**Triticum aestivum LOC123168988 V-type proton ATPase catalytic subunit A**

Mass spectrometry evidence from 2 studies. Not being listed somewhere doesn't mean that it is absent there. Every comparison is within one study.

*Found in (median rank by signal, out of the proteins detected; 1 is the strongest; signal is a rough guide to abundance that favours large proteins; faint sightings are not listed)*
* root | rank 710 of 6100 (1 study)
* leaf | rank 730 of 4100 (1 study)

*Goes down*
* leaves of hydroponically grown wheat seedlings (cultivar Leningradskaya 6) | drought (20% PEG-6000, 8 days) vs control | 1.4× (n=3)